Title: Ppt2 Lysosomal thioesterase PPT2 in Rattus norvegicus

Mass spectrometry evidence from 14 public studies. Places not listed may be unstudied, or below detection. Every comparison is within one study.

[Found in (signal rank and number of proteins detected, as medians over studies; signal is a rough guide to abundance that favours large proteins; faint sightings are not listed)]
• urine; rank 750 of 1900 (1 study)
• oligodendrocyte precursor cells; rank 1800 of 3400 (1 study)
• atrial cardiomyocytes; rank 2400 of 4400 (1 study)
• cardiomyocytes; rank 2800 of 4000 (1 study)
• NR8383 cells; rank 3400 of 6000 (1 study)
• INS-1E cells; rank 4500 of 10000 (1 study)
• primitive heart tube; rank 4700 of 7100 (1 study)
• heart primordium; rank 4800 of 7200 (1 study)
• bone marrow mesenchymal stromal cells; rank 4900 of 7300 (1 study)
• kidney; rank 5100 of 7600 (2 studies, 4800 to 5400)

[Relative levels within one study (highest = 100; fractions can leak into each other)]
• fractions of INS-1E cells: membranes 100, whole 55, nucleus 26

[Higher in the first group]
• hearts of young Sprague-Dawley rats, males and females pooled; doxorubicin vs saline: 2.1x (n=6)
• membrane-enriched fraction of rat L6 myoblast cell line differentiated into myotubes; 3 days of differentiation vs undifferentiated myoblasts: 1.9x (n=3)
• membrane-enriched fraction of rat L6 myoblast cell line differentiated into myotubes; 7-day myotubes vs undifferentiated myoblasts: 2.5x (n=3)

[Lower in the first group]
• angiotumoroids of primary rat breast tumor cells co-cultured with adipose-derived microvascular fragments in low-attachment culture vs spheroids of rat adipose-derived microvascular fragments grown in low-attachment culture; angiotumoroid (tumor cells plus microvascular fragments) vs microvascular fragment spheroid: 1.9x (n=4)
• hippocampus of 8.5-month-old male rats; NHE6 knockout vs wild type: 1.3x (n=7)
• neonatal rat ventricular myocytes in culture; Tbx18 transduction vs GFP transduction: 1.5x (n=5)

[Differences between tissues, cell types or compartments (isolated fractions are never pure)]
• Rattus norvegicus INS-1E cells; nucleus vs total lysate: 2.1x lower (n=3)